Spats2l, SPATS2-like protein in Rattus norvegicus

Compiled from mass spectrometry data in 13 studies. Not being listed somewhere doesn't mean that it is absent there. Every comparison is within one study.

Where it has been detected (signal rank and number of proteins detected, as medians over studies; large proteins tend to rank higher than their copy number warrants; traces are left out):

- prostate	no. 750 of 3900 (1 study)
- R28 cells	no. 1700 of 4200 (1 study)
- cardiomyocytes	no. 2200 of 5500 (1 study)
- primitive heart tube	no. 2700 of 7100 (1 study)
- submandibular gland	no. 2300 of 4700 (1 study)
- lateral septum	no. 2300 of 3800 (1 study)
- neurointermediate lobe of pituitary	no. 3900 of 7400 (2 studies, 2900 to 4800)
- left atrium	no. 3900 of 5600 (1 study)
- heart	no. 4300 of 6700 (1 study)
- heart primordium	no. 4900 of 7200 (1 study)
- INS-1E cells	no. 6500 of 10000 (1 study)

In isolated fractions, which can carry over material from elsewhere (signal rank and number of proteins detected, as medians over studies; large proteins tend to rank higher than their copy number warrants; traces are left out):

- L6 myoblasts, membranes	no. 1100 of 6200 (1 study)

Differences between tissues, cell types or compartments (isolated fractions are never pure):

- membrane fraction vs total lysate [Rattus norvegicus INS-1E cells]: 1.5× higher (n=3)

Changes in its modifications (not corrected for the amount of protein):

- S531 phosphorylation (Q5U2T3): aripiprazole vs untreated [differentiated rat L6 myotubes]: 1.8× higher (n=4)